== Zymomonas mobilis Acyl carrier protein (acpP) ==

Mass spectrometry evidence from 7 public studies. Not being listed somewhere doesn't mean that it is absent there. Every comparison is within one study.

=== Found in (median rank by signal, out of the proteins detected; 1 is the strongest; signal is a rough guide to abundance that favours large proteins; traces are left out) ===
- cultured cells — rank 370 of 1500 (7 studies, 140 to 530)

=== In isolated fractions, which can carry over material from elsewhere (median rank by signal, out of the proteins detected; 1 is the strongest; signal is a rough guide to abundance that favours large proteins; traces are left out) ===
- cultured cells, culture medium — rank 130 of 1200 (1 study)

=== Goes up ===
- 25% hydrolysate vs minimal medium, in Zymomonas mobilis ZM4 cultures grown anaerobically: 2.4-fold (n=3)
- 50% hydrolysate vs minimal medium, in Zymomonas mobilis ZM4 cultures grown anaerobically: 2.5-fold (n=3)
- 100% hydrolysate vs minimal medium, in Zymomonas mobilis ZM4 cultures grown anaerobically: 2.3-fold (n=3)

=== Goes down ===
- cellobiose-adapted growth vs glucose growth, in extracellular fraction (culture supernatant) of Zymomonas mobilis ZM4 expressing Caulobacter crescentus glycosyl hydrolase GH3: 2.3-fold (n=3)
- aerobic vs anaerobic growth, rich medium, stationary phase, in Zymomonas mobilis ZM4 cells grown in rich medium with glucose: 1.6-fold (n=3)